GDP-fucose protein O-fucosyltransferase 1 (POFUT1), Bos taurus

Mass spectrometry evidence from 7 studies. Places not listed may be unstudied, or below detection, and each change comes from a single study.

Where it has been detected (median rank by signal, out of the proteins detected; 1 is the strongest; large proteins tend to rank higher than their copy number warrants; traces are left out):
anterior pituitary — rank 1700 of 3800 (1 study)
granulosa cells — rank 2000 of 4100 (1 study)
testis — rank 2100 of 4400 (1 study)
myoblasts — rank 2400 of 4800 (1 study)
submandibular gland — rank 2000 of 3100 (1 study)
kidney — rank 3100 of 5200 (1 study)
arcuate nucleus — rank 3000 of 4300 (1 study)